Title: gar2 – Protein gar2 in Schizosaccharomyces pombe

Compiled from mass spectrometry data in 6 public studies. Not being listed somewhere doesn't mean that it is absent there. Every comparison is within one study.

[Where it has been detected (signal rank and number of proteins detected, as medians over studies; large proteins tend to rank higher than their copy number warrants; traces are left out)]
cultured cells: #390 of 1800 (4 studies, 340 to 460)

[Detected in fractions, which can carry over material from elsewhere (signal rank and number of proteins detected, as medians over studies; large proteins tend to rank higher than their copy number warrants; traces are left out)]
cultured cells, culture medium: #740 of 2800 (1 study)

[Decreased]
phosphate-free medium for 4 h vs before starvation, in Schizosaccharomyces pombe whole-cell lysates: 1.7×
phosphate-free medium for 8 h vs before starvation, in Schizosaccharomyces pombe whole-cell lysates: 1.9×
phosphate-free medium for 12 h vs before starvation, in Schizosaccharomyces pombe whole-cell lysates: 2×
phosphate-free medium for 24 h vs before starvation, in Schizosaccharomyces pombe whole-cell lysates: 1.8×
phosphate starvation for 12 h vs phosphate-replete medium, in culture medium of Schizosaccharomyces pombe cells grown in defined synthetic medium for 12 h: 1.9× (n=3)